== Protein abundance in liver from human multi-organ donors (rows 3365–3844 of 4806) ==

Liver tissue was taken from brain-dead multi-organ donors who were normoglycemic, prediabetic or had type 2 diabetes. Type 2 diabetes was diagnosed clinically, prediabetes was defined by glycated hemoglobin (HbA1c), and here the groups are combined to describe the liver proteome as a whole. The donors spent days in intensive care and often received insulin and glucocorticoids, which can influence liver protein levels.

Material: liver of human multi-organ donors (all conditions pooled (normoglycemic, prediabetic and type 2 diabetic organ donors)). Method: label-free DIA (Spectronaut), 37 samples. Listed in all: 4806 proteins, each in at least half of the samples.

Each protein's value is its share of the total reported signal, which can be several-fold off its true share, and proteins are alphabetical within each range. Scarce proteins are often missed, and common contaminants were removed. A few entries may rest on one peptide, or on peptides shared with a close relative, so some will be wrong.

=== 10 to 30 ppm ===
Gene	Name
AARS2	Alanine--tRNA ligase, mitochondrial
AARSD1	Alanyl-tRNA editing protein Aarsd1
AASDHPPT	L-aminoadipate-semialdehyde dehydrogenase-phosphopantetheinyl transferase
ABCA8	ABC-type organic anion transporter ABCA8
ABCB6	ATP-binding cassette sub-family B member 6
ACACA	Acetyl-CoA carboxylase 1
ADGRE5	Adhesion G protein-coupled receptor E5
ADPGK	ADP-dependent glucokinase
AGPAT5	1-acyl-sn-glycerol-3-phosphate acyltransferase epsilon
AHNAK2	Protein AHNAK2
AIFM2	Ferroptosis suppressor protein 1
AKT1S1	Proline-rich AKT1 substrate 1
ANKRD35	Ankyrin repeat domain-containing protein 35
APPL2	DCC-interacting protein 13-beta
ARAF	Serine/threonine-protein kinase A-Raf
ARFIP1	Arfaptin-1
ARHGAP17	Rho GTPase-activating protein 17
ARHGAP35	Rho GTPase-activating protein 35
ARMC1	Armadillo repeat-containing protein 1
ARVCF	Splicing regulator ARVCF
ATPAF2	ATP synthase mitochondrial F1 complex assembly factor 2
B4GALT1	Beta-1,4-galactosyltransferase 1
BACC1	BPTF-associated chromatin complex component 1
BAG2	BAG family molecular chaperone regulator 2
BLOC1S2	Biogenesis of lysosome-related organelles complex 1 subunit 2
BPGM	Bisphosphoglycerate mutase
BRCC3	Lys-63-specific deubiquitinase BRCC36
BRIX1	Ribosome biogenesis protein BRX1 homolog
C1orf50	Uncharacterized protein C1orf50
C2	Complement C2
CAAP1	Caspase activity and apoptosis inhibitor 1
CACNA2D1	Voltage-dependent calcium channel subunit alpha-2/delta-1
CAPN5	Calpain-5
CARD19	Caspase recruitment domain-containing protein 19
CCDC93	Coiled-coil domain-containing protein 93
CEACAM8	Cell adhesion molecule CEACAM8
CEP350	Centrosome-associated protein 350
CFI	Complement factor I
CHCHD6	MICOS complex subunit MIC25
CHMP4B	Charged multivesicular body protein 4b
CIAO2B	Cytosolic iron-sulfur assembly component 2B
CLRN3	Clarin-3
COMMD1	COMM domain-containing protein 1
COMMD5	COMM domain-containing protein 5
COPS5	COP9 signalosome complex subunit 5
CSTF2	Cleavage stimulation factor subunit 2
CSTF3	Cleavage stimulation factor subunit 3
CUL2	Cullin-2
CUL4A	Cullin-4A
CUTC	Copper homeostasis protein cutC homolog
CYP7B1	Cytochrome P450 7B1
CYSTM1	Cysteine-rich and transmembrane domain-containing protein 1
DARS2	Aspartate--tRNA ligase, mitochondrial
DBH	Dopamine beta-hydroxylase
DCTD	Deoxycytidylate deaminase
DCTN4	Dynactin subunit 4
DDHD1	Phospholipase DDHD1
DDX18	ATP-dependent RNA helicase DDX18
DDX23	Probable ATP-dependent RNA helicase DDX23
DDX27	Probable ATP-dependent RNA helicase DDX27
DDX47	Probable ATP-dependent RNA helicase DDX47
DEF6	Differentially expressed in FDCP 6 homolog
DHODH	Dihydroorotate dehydrogenase (quinone), mitochondrial
DHRS11	Dehydrogenase/reductase SDR family member 11
DHRS2	Dehydrogenase/reductase SDR family member 2, mitochondrial
DNAJB4	DnaJ homolog subfamily B member 4
DNAJC13	DnaJ homolog subfamily C member 13
DNAJC7	DnaJ homolog subfamily C member 7
DRAP1	Dr1-associated corepressor
DTNA	Dystrobrevin alpha
EDC4	Enhancer of mRNA-decapping protein 4
EIF2A	Eukaryotic translation initiation factor 2A
EIF2AK2	Interferon-induced, double-stranded RNA-activated protein kinase
ELAC2	Zinc phosphodiesterase ELAC protein 2
ELP1	Elongator complex protein 1
ELP3	Elongator complex protein 3
EMC8	ER membrane protein complex subunit 8
EXOC2	Exocyst complex component 2
EXOC3	Exocyst complex component 3
EXOC4	Exocyst complex component 4
F7	Coagulation factor VII
FAM210A	Protein FAM210A
FARS2	Phenylalanine--tRNA ligase, mitochondrial
FGD4	FYVE, RhoGEF and PH domain-containing protein 4
FKBP15	FK506-binding protein 15
FKBP9	Peptidyl-prolyl cis-trans isomerase FKBP9
FOXRED1	FAD-dependent oxidoreductase domain-containing protein 1
FRK	Tyrosine-protein kinase FRK
G6PC1	Glucose-6-phosphatase catalytic subunit 1
GALNS	N-acetylgalactosamine-6-sulfatase
GBA3	Cytosolic beta-glucosidase
GCKR	Glucokinase regulatory protein
GIGYF2	GRB10-interacting GYF protein 2
GMFB	Glia maturation factor beta
GOLGA5	Golgin subfamily A member 5
GOLIM4	Golgi integral membrane protein 4
GON7	EKC/KEOPS complex subunit GON7
GPD2	Glycerol-3-phosphate dehydrogenase, mitochondrial
GRAMD4	GRAM domain-containing protein 4
HGS	Hepatocyte growth factor-regulated tyrosine kinase substrate
HMCN1	Hemicentin-1
HOOK3	Protein Hook homolog 3
HSPA12A	Heat shock 70 kDa protein 12A
HSPA13	Heat shock 70 kDa protein 13
HVCN1	Voltage-gated hydrogen channel 1
HYPK	Huntingtin-interacting protein K
IFIT5	Interferon-induced protein with tetratricopeptide repeats 5
IFT25	Intraflagellar transport protein 25 homolog
IGHV3-49	Immunoglobulin heavy variable 3-49
INF2	Inverted formin-2
INSR	Insulin receptor
IPO9	Importin-9
IRF2BP2	Interferon regulatory factor 2-binding protein 2
KBTBD11	Kelch repeat and BTB domain-containing protein 11
KIF13B	Kinesin-like protein KIF13B
L3HYPDH	Trans-3-hydroxy-L-proline dehydratase
LAD1	Ladinin-1
LIMA1	LIM domain and actin-binding protein 1
LYN	Tyrosine-protein kinase Lyn
MAN2C1	Alpha-mannosidase 2C1
MAP1B	Microtubule-associated protein 1B
MAPK14	Mitogen-activated protein kinase 14
MAPKAPK3	MAP kinase-activated protein kinase 3
MARCO	Macrophage receptor MARCO
MCAM	Cell surface glycoprotein MUC18
METTL2B	tRNA N(3)-cytidine methyltransferase METTL2B
MOB1B/MOB1A	MOB kinase activator 1B
MOCOS	Molybdenum cofactor sulfurase
MOCS2	Molybdopterin synthase catalytic subunit
MOV10	Helicase MOV-10
MRE11	Double-strand break repair protein MRE11
MRPL24	Large ribosomal subunit protein uL24m
MRPL47	Large ribosomal subunit protein uL29m
MRPS25	Small ribosomal subunit protein mS25
MRPS26	Small ribosomal subunit protein mS26
MRPS27	Small ribosomal subunit protein mS27
MRPS28	Small ribosomal subunit protein bS1m
MRPS35	Small ribosomal subunit protein mS35
MRPS6	Small ribosomal subunit protein bS6m
MRPS7	Small ribosomal subunit protein uS7m
MRPS9	Small ribosomal subunit protein uS9m
MTREX	Exosome RNA helicase MTR4
MYO6	Isoform of Q9UM54, Unconventional myosin-VI
MYO7A	Unconventional myosin-VIIa
NADSYN1	Glutamine-dependent NAD(+) synthetase
NARS2	Asparaginyl-tRNA synthetase
NDUFAF1	Complex I intermediate-associated protein 30, mitochondrial
NIN	Ninein
NMRK1	Nicotinamide riboside kinase 1
NMT2	Glycylpeptide N-tetradecanoyltransferase 2
NOC4L	Nucleolar complex protein 4 homolog
NOL3	Nucleolar protein 3
NPL	N-acetylneuraminate lyase
NT5E	5'-nucleotidase
NTMT1	N-terminal Xaa-Pro-Lys N-methyltransferase 1
NUBP1	Cytosolic Fe-S cluster assembly factor NUBP1
NUDCD1	NudC domain-containing protein 1
NUDT2	Bis(5'-nucleosyl)-tetraphosphatase [asymmetrical]
NUFIP2	FMR1-interacting protein NUFIP2
NUP210	Nuclear pore membrane glycoprotein 210
NUP214	Nuclear pore complex protein Nup214
NUP43	Nucleoporin Nup43
NUP62	Nuclear pore glycoprotein p62
NUP88	Nuclear pore complex protein Nup88
OARD1	ADP-ribose glycohydrolase OARD1
PANK4	4'-phosphopantetheine phosphatase
PBDC1	Protein PBDC1
PBXIP1	Pre-B-cell leukemia transcription factor-interacting protein 1
PCNP	PEST proteolytic signal-containing nuclear protein
PFDN4	Prefoldin subunit 4
PI4K2A	Phosphatidylinositol 4-kinase type 2-alpha
PID1	PTB-containing, cubilin and LRP1-interacting protein
PIP4K2B	Phosphatidylinositol 5-phosphate 4-kinase type-2 beta
PKD1	Polycystin-1
PLEK	Pleckstrin
PLIN1	Perilipin-1
PLPP1	Phospholipid phosphatase 1
PODN	Podocan
POGLUT1	Protein O-glucosyltransferase 1
POGLUT3	Protein O-glucosyltransferase 3
POLR2B	DNA-directed RNA polymerase II subunit RPB2
POLR2C	DNA-directed RNA polymerase II subunit RPB3
POLR2E	DNA-directed RNA polymerases I, II, and III subunit RPABC1
POLR2G	DNA-directed RNA polymerase II subunit RPB7
POLR2H	DNA-directed RNA polymerases I, II, and III subunit RPABC3
PPAT	Amidophosphoribosyltransferase
PPIG	Peptidyl-prolyl cis-trans isomerase G
PPM1G	Protein phosphatase 1G
PPME1	Protein phosphatase methylesterase 1
PPP1R12C	Protein phosphatase 1 regulatory subunit 12C
PPP2R1B	Serine/threonine-protein phosphatase 2A 65 kDa regulatory subunit A beta isoform
PPP2R5A	Serine/threonine-protein phosphatase 2A 56 kDa regulatory subunit alpha isoform
PPP2R5C	Serine/threonine-protein phosphatase 2A 56 kDa regulatory subunit gamma isoform
PPP6R1	Serine/threonine-protein phosphatase 6 regulatory subunit 1
PPP6R2	Serine/threonine-protein phosphatase 6 regulatory subunit 2
PRKCA	Protein kinase C alpha type
PROX1	Prospero homeobox protein 1
PRPF3	U4/U6 small nuclear ribonucleoprotein Prp3
PRPF6	Pre-mRNA-processing factor 6
PTBP3	Polypyrimidine tract-binding protein 3
PTP4A1	Protein tyrosine phosphatase type IVA 1
PTPRF	Receptor-type tyrosine-protein phosphatase F
PURB	Transcriptional regulator protein Pur-beta
QKI	KH domain-containing RNA-binding protein QKI
RAP1GDS1	Rap1 GTPase-GDP dissociation stimulator 1
RCC2	Protein RCC2
RDH10	Retinol dehydrogenase 10
RIC8A	Chaperone Ric-8A
RING1	E3 ubiquitin-protein ligase RING1
RIPK1	Receptor-interacting serine/threonine-protein kinase 1
RNASET2	Ribonuclease T2
RNF114	E3 ubiquitin-protein ligase RNF114
ROMO1	Reactive oxygen species modulator 1
RPA1	Replication protein A 70 kDa DNA-binding subunit
RPF2	Ribosome production factor 2 homolog
RPS6KB1	Ribosomal protein S6 kinase beta-1
RPTOR	Regulatory-associated protein of mTOR
RRAGB/RRAGA	Ras-related GTP-binding protein B
RXRA	Retinoic acid receptor RXR-alpha
SAE1	SUMO-activating enzyme subunit 1
SAP30BP	SAP30-binding protein
SART1	U4/U6.U5 tri-snRNP-associated protein 1
SCAF4	SR-related and CTD-associated factor 4
SCAMP4	Secretory carrier-associated membrane protein 4
SCFD1	Sec1 family domain-containing protein 1
SEPTIN10	Septin-10
SERINC1	Serine incorporator 1
SERPIND1	Heparin cofactor 2
SETD7	Histone-lysine N-methyltransferase SETD7
SF3B4	Splicing factor 3B subunit 4
SFXN4	Sideroflexin-4
SIGLEC1	Sialoadhesin
SMAD4	Mothers against decapentaplegic homolog 4
SMAP	Small acidic protein
SMARCD2	SWI/SNF-related matrix-associated actin-dependent regulator of chromatin subfamily D member 2
SMC3	Structural maintenance of chromosomes protein 3
SNAPIN	SNARE-associated protein Snapin
SPAST	Spastin
SPRYD7	SPRY domain-containing protein 7
STAM	Signal transducing adapter molecule 1
STK10	Serine/threonine-protein kinase 10
STK24	Serine/threonine-protein kinase 24
STRN	Striatin
SUMF1	Formylglycine-generating enzyme
SUPV3L1	ATP-dependent RNA helicase SUPV3L1, mitochondrial
SYNPO2	Synaptopodin-2
TAOK3	Serine/threonine-protein kinase TAO3
TBC1D15	TBC1 domain family member 15
TBC1D2B	TBC1 domain family member 2B
TBCD	Tubulin-specific chaperone D
TBCEL	Tubulin-specific chaperone cofactor E-like protein
TFCP2	Alpha-globin transcription factor CP2
TFRC	Transferrin receptor protein 1
TIMM50	Mitochondrial import inner membrane translocase subunit TIM50
TMEM41B	Transmembrane protein 41B
TMLHE	Trimethyllysine dioxygenase, mitochondrial
TMX2	Thioredoxin-related transmembrane protein 2
TOR1B	Torsin-1B
TPD52L1	Tumor protein D53
TPK1	Thiamine pyrophosphokinase 1
TTPAL	Alpha-tocopherol transfer protein-like
UBA5	Ubiquitin-like modifier-activating enzyme 5
UBE2G2	Ubiquitin-conjugating enzyme E2 G2
UBE2Z	Ubiquitin-conjugating enzyme E2 Z
UBTF	Nucleolar transcription factor 1
UNC45A	Protein unc-45 homolog A
USP24	Ubiquitin carboxyl-terminal hydrolase 24
VAMP7	Vesicle-associated membrane protein 7
VBP1	Prefoldin subunit 3
VPS13C	Intermembrane lipid transfer protein VPS13C
VPS45	Vacuolar protein sorting-associated protein 45
VSNL1	Visinin-like protein 1
VWF	von Willebrand factor
WASL	Actin nucleation-promoting factor WASL
WDFY1	WD repeat and FYVE domain-containing protein 1
WDR37	WD repeat-containing protein 37
YIPF6	Protein YIPF6
YKT6	Synaptobrevin homolog YKT6
ZC3H15	Zinc finger CCCH domain-containing protein 15
ZFPL1	Zinc finger protein-like 1
ZNF326	DBIRD complex subunit ZNF326

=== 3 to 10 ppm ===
Symbol	Protein
AAMP	Angio-associated migratory cell protein
ABCA1	Phospholipid-transporting ATPase ABCA1
ABCB10	ATP-binding cassette sub-family B member 10, mitochondrial
ABHD12	Lysophosphatidylserine lipase ABHD12
ABHD6	Monoacylglycerol lipase ABHD6
ACOT4	Peroxisomal succinyl-coenzyme A thioesterase
ACY3	N-acyl-aromatic-L-amino acid amidohydrolase (carboxylate-forming)
AGO2	Protein argonaute-2
AKT2	RAC-beta serine/threonine-protein kinase
ANG	Angiogenin
ANK1	Ankyrin-1
ANK2	Ankyrin-2
ANXA13	Annexin A13
APIP	Methylthioribulose-1-phosphate dehydratase
ARFGAP1	ADP-ribosylation factor GTPase-activating protein 1
ARFGEF1	Brefeldin A-inhibited guanine nucleotide-exchange protein 1
ARHGEF10L	Rho guanine nucleotide exchange factor 10-like protein
ARMC10	Armadillo repeat-containing protein 10
ARMCX3	Armadillo repeat-containing X-linked protein 3
ARSB	Arylsulfatase B
ASH2L	Set1/Ash2 histone methyltransferase complex subunit ASH2
ASPSCR1	Tether containing UBX domain for GLUT4
ATP6AP1	V-type proton ATPase subunit S1
BAG3	BAG family molecular chaperone regulator 3
BAIAP2	BAR/IMD domain-containing adapter protein 2
BAIAP2L1	BAR/IMD domain-containing adapter protein 2-like 1
BAZ1B	Tyrosine-protein kinase BAZ1B
BLMH	Bleomycin hydrolase
BOK	Bcl-2-related ovarian killer protein
BPNT2	Golgi-resident adenosine 3',5'-bisphosphate 3'-phosphatase
BROX	BRO1 domain-containing protein BROX
BSDC1	BSD domain-containing protein 1
C18orf32	UPF0729 protein C18orf32
CAMK1	Calcium/calmodulin-dependent protein kinase type 1
CASP6	Caspase-6
CC2D1A	Coiled-coil and C2 domain-containing protein 1A
CCDC50	Coiled-coil domain-containing protein 50
CCZ1B/CCZ1	Vacuolar fusion protein CCZ1 homolog B
CD46	Membrane cofactor protein
CLDN5	Claudin-5
CLMN	Calmin
CMA1	Chymase
CNOT1	CCR4-NOT transcription complex subunit 1
COG4	Conserved oligomeric Golgi complex subunit 4
COMMD6	COMM domain-containing protein 6
COMMD7	COMM domain-containing protein 7
CPB2	Carboxypeptidase B2
CPN2	Carboxypeptidase N subunit 2
CROT	Peroxisomal carnitine O-octanoyltransferase
CYP39A1	24-hydroxycholesterol 7-alpha-hydroxylase
DCAKD	Dephospho-CoA kinase domain-containing protein
DGAT1	Diacylglycerol O-acyltransferase 1
DHX16	Pre-mRNA-splicing factor ATP-dependent RNA helicase DHX16
DHX30	ATP-dependent RNA helicase DHX30
DMAC2L	ATP synthase subunit s, mitochondrial
DNAJB12	DnaJ homolog subfamily B member 12
DNAJC19	Mitochondrial import inner membrane translocase subunit TIM14
DTD1	D-aminoacyl-tRNA deacylase 1
DYNLL1	Dynein light chain 1, cytoplasmic
DYNLT1	Dynein light chain Tctex-type 1
EFNB1	Ephrin-B1
EIF2B2	Translation initiation factor eIF2B subunit beta
EIF2B3	Translation initiation factor eIF2B subunit gamma
ELP2	Elongator complex protein 2
EMC1	ER membrane protein complex subunit 1
ENPP4	Bis(5'-adenosyl)-triphosphatase ENPP4
EPB41L5	Band 4.1-like protein 5
ERBIN	Erbin
ERMP1	Endoplasmic reticulum metallopeptidase 1
EVL	Ena/VASP-like protein
EXOSC4	Exosome complex component RRP41
FBLIM1	Filamin-binding LIM protein 1
FGL2	Fibroleukin
FHIT	Bis(5'-adenosyl)-triphosphatase
FYCO1	FYVE and coiled-coil domain-containing protein 1
GAPVD1	GTPase-activating protein and VPS9 domain-containing protein 1
GCK	Hexokinase-4
GHDC	GH3 domain-containing protein
GIMAP1	GTPase IMAP family member 1
GIMAP1-GIMAP5	GIMAP1-GIMAP5 readthrough
GIPC2	PDZ domain-containing protein GIPC2
GM2A	Ganglioside GM2 activator
GNL3	Guanine nucleotide-binding protein-like 3
GOLGA3	Golgin subfamily A member 3
GPC1	Glypican-1
GRWD1	Glutamate-rich WD repeat-containing protein 1
GSK3B	Glycogen synthase kinase-3 beta
GUK1	Guanylate kinase
HBS1L	HBS1-like protein
HCCS	Holocytochrome c-type synthase
HECTD1	E3 ubiquitin-protein ligase HECTD1
HGH1	Protein HGH1 homolog
HMGN4	High mobility group nucleosome-binding domain-containing protein 4
HOOK1	Protein Hook homolog 1
IGLV6-57	Immunoglobulin lambda variable 6-57
ISCU	Iron-sulfur cluster assembly enzyme ISCU
ITGA9	Integrin alpha-9
ITGAM	Integrin alpha-M
KIAA1217	Sickle tail protein homolog
KIF1BP	Isoform of Q96EK5, KIF1-binding protein
KYAT1	Isoform of Q16773, Cysteine conjugate-beta lyase cytoplasmic (Glutamine transaminase K, kyneurenine aminotransferase), isoform CRA_b
LIG3	DNA ligase 3
LRATD2	Protein LRATD2
MCMBP	Mini-chromosome maintenance complex-binding protein
Mgu	Uroporphyrinogen-III synthase
MOB4	MOB-like protein phocein
MPRIP	Myosin phosphatase Rho-interacting protein
MRPL14	Large ribosomal subunit protein uL14m
MRPL3	Large ribosomal subunit protein uL3m
MRPL4	Large ribosomal subunit protein uL4m
MTA2	Metastasis-associated protein MTA2
MTOR	Serine/threonine-protein kinase mTOR
MYO5B	Unconventional myosin-Vb
NAA10	N-alpha-acetyltransferase 10
NCBP1	Nuclear cap-binding protein subunit 1
NCEH1	Neutral cholesterol ester hydrolase 1
NCK1	SH2/SH3 adapter protein NCK1
NDUFAF4	NADH dehydrogenase [ubiquinone] 1 alpha subcomplex assembly factor 4
NEDD4	E3 ubiquitin-protein ligase NEDD4
NES	Nestin
NFIX	Nuclear factor 1 X-type
NIFK	MKI67 FHA domain-interacting nucleolar phosphoprotein
NLRX1	NLR family member X1
NOC2L	Nucleolar complex protein 2 homolog
NPM3	Nucleoplasmin-3
NUP205	Nuclear pore complex protein Nup205
NUP85	Nuclear pore complex protein Nup85
OAS3	2'-5'-oligoadenylate synthase 3
ORMDL3	ORM1-like protein 3
OSTF1	Osteoclast-stimulating factor 1
PCDH7	Protocadherin-7
PEX16	Peroxisomal membrane protein PEX16
PIH1D1	PIH1 domain-containing protein 1
PIP4K2C	Phosphatidylinositol 5-phosphate 4-kinase type-2 gamma
PLCD1	1-phosphatidylinositol 4,5-bisphosphate phosphodiesterase delta-1
PLS1	Plastin-1
PNPLA6	Patatin-like phospholipase domain-containing protein 6
PPIL4	Peptidyl-prolyl cis-trans isomerase-like 4
PPP1R14B	Protein phosphatase 1 regulatory subunit 14B
PPP1R18	Phostensin
PPP4R3A	Serine/threonine-protein phosphatase 4 regulatory subunit 3A
PRG4	Proteoglycan 4
PRPF4	U4/U6 small nuclear ribonucleoprotein Prp4
PRRC2C	Protein PRRC2C
PSME3	Proteasome activator complex subunit 3
PVR	Isoform of P15151, Poliovirus receptor
RAB3GAP1	Rab3 GTPase-activating protein catalytic subunit
RABGGTB	Geranylgeranyl transferase type-2 subunit beta
RABL6	Rab-like protein 6
RANBP2	E3 SUMO-protein ligase RanBP2
RCSD1	CapZ-interacting protein
RNF170	E3 ubiquitin-protein ligase RNF170
RNF181	E3 ubiquitin-protein ligase RNF181
RO60	RNA-binding protein RO60
RPL7L1	Ribosomal protein uL30-like
RRP9	U3 small nucleolar RNA-interacting protein 2
SARAF	Store-operated calcium entry-associated regulatory factor
SDC2	Syndecan-2
SELENOH	Selenoprotein H
SGCD	Delta-sarcoglycan
SLC26A1	Sulfate anion transporter 1
SLC29A1	Equilibrative nucleoside transporter 1
SLC30A7	Zinc transporter 7
SLC38A10	Solute carrier family 38 member 10
SLC66A2	Solute carrier family 66 member 2
SLK	STE20-like serine/threonine-protein kinase
SMIM7	Small integral membrane protein 7
SPATA20	Spermatogenesis-associated protein 20
SPATS2L	SPATS2-like protein
SRRM1	Serine/arginine repetitive matrix protein 1
STAT6	Signal transducer and activator of transcription 6
STX18	Syntaxin-18
SUGCT	Succinyl-CoA:glutarate CoA-transferase
TAP2	Isoform of Q03519, Antigen peptide transporter 2
TBC1D5	TBC1 domain family member 5
TCERG1	Transcription elongation regulator 1
TCIRG1	V-type proton ATPase 116 kDa subunit a 3
TMEM254	Transmembrane protein 254
TMTC3	Protein O-mannosyl-transferase TMTC3
TNPO2	Transportin-2
TOM1L2	TOM1-like protein 2
TP53I3	Quinone oxidoreductase PIG3
TRIP6	Thyroid receptor-interacting protein 6
TRMT1L	tRNA (guanine(27)-N(2))-dimethyltransferase
TUBB2B	Tubulin beta-2B chain
TUBG1	Tubulin gamma-1 chain
UBE2J1	Ubiquitin-conjugating enzyme E2 J1
UBL4A	Ubiquitin-like protein 4A
UNC93B1	Protein unc-93 homolog B1
VPS36	Vacuolar protein-sorting-associated protein 36
VTI1A	Vesicle transport through interaction with t-SNAREs homolog 1A
WDR5	WD repeat-containing protein 5
WDR82	WD repeat-containing protein 82
WDR91	WD repeat-containing protein 91
WFS1	Wolframin
YAP1	Transcriptional coactivator YAP1
YTHDF2	YTH domain-containing family protein 2
YTHDF3	YTH domain-containing family protein 3
ZW10	Centromere/kinetochore protein zw10 homolog